**Nrt (Neurotactin), Drosophila melanogaster**

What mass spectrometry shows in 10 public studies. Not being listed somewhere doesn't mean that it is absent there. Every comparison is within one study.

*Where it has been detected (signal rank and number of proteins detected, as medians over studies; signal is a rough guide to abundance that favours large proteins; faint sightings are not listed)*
- head: no. 1200 of 4600 (4 studies, 610 to 1500)
- embryo: no. 830 of 1600 (1 study)
- prepupa: no. 3100 of 6900 (1 study)
- testis: no. 2900 of 5700 (1 study)
- larva: no. 3000 of 5100 (2 studies, 2900 to 3100)

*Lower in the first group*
- dissected guts of adult female Drosophila melanogaster | P. entomophila infection (16 h) vs uninfected | 1.8-fold (n=5)
- whole third instar Drosophila melanogaster larvae | heterozygous dilp1 mutation vs mtDNA mutator alone | 2-fold (n=4)
- wing imaginal discs of third-instar larvae of Drosophila melanogaster | RpS3 heterozygous mutant vs wild type | 2-fold (n=3)